Os02g0589000 – Os02g0589000 protein in Oryza sativa

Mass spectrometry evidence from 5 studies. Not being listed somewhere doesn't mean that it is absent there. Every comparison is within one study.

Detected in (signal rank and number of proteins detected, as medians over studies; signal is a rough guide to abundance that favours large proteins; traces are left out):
- leaf	no. 1200 of 7500 (3 studies, 1100 to 2800)
- seedling	no. 1800 of 4200 (1 study)
- shoot (Oryza sativa with Rhizoctonia solani)	no. 2100 of 4300 (1 study)
- shoot	no. 2200 of 4300 (1 study)